Pseudomonas aeruginosa PA14_23430 (Putative heparinase)

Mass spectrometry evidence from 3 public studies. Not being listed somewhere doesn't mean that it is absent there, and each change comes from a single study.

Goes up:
* nutrient-replete growth vs 48 h nitrogen starvation — Pseudomonas aeruginosa UCBPP-PA14 cells in MOPS minimal medium — 18-fold (n=4)
* 3 h vs 1 h of growth — Pseudomonas aeruginosa PA14 liquid cultures — 1.8-fold (n=4)

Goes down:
* 24 h carbon starvation (after nitrogen starvation) vs 48 h nitrogen starvation — Pseudomonas aeruginosa UCBPP-PA14 cells in MOPS minimal medium — 16-fold (n=4)
* miaA deletion vs wild type — Pseudomonas aeruginosa PA14 cultures — 5.3-fold (n=3)
* 10 h vs 1 h of growth — Pseudomonas aeruginosa PA14 liquid cultures — 2-fold (n=4)